== CCDC88C, coiled-coil domain containing 88C, Sus scrofa ==

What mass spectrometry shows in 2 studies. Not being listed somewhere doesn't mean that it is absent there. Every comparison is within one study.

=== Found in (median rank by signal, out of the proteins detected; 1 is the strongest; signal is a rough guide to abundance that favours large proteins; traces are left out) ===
anterior pituitary cells | rank 2300 of 6400 (1 study)
longissimus dorsi muscle | rank 2800 of 5100 (1 study)

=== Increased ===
longissimus dorsi muscle of large-body Lijiang pigs; 6 months vs 0 months old, large-body Lijiang pigs: 3.5-fold (n=3)
longissimus dorsi muscle of small-body Lijiang pigs; 6 months vs 0 months old, small-body Lijiang pigs: 3.3-fold (n=3)